== LOC100279982 (Uncharacterized protein), Zea mays ==

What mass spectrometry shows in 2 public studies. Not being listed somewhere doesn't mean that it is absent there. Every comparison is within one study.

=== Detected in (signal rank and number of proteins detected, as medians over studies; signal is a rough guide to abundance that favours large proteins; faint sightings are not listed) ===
leaf [no. 180 of 1500 (1 study)]
root [no. 1100 of 3200 (2 studies, 740 to 1500)]

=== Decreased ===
leaves of popcorn maize seedlings of the osmotic-tolerant inbred line 1824-2; PEG osmotic stress vs control in tolerant line: 2.1-fold (n=3)